## Flavohemoprotein (hmp) in Cupriavidus necator [P39662]

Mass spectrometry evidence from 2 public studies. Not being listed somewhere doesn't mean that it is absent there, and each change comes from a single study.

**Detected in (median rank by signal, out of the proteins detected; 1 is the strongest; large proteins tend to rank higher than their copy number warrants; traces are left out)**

- cultured cells  #250 of 3100 (2 studies, 160 to 340)

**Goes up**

- Cupriavidus necator H16 cells from substrate-limited chemostats; dilution rate 0.25 per h vs 0.05 per h, both fructose-limited: 3.5x (n=4)
- Cupriavidus necator H16 cells from substrate-limited chemostats; dilution rate 0.25 per h vs 0.05 per h, both formate-limited: 5.5x (n=4)

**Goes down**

- Cupriavidus necator H16 strain 2071 autotrophic cultures; 5% CO2 vs 0.05% CO2: 2.1x (n=3)